LTA4H, Leukotriene A(4) hydrolase, Canis lupus

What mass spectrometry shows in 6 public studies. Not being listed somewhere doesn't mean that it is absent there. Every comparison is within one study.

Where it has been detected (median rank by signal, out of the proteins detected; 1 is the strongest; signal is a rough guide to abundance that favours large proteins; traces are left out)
* MDCK cells (Canis lupus familiaris with Influenza A virus); no. 140 of 1300 (1 study)
* SI-6 cells (Canis lupus familiaris with Influenza A virus); no. 170 of 1300 (1 study)
* mammary tumor; no. 410 of 2000 (1 study)
* endothelial colony-forming cells; no. 1200 of 7200 (1 study)

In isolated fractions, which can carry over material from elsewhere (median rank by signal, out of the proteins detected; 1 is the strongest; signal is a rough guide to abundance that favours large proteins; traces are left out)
* duodenum, mucus; no. 150 of 3300 (1 study)
* jejunum, mucus; no. 180 of 3500 (1 study)
* ileum, mucus; no. 220 of 3100 (1 study)
* distal colon, mucus; no. 340 of 3600 (1 study)
* proximal colon, mucus; no. 320 of 3200 (1 study)
* cecum, mucus; no. 360 of 2700 (1 study)
* adipose-derived mesenchymal stem cells, culture medium; no. 190 of 770 (1 study)

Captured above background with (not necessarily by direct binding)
* streptavidin pull-downs of APEX2 proximity-labelled proteins from MDCK-II cells; Pals1-APEX2-EGFP with H2O2 (0 min) vs no-peroxide control: 5.9× (n=3)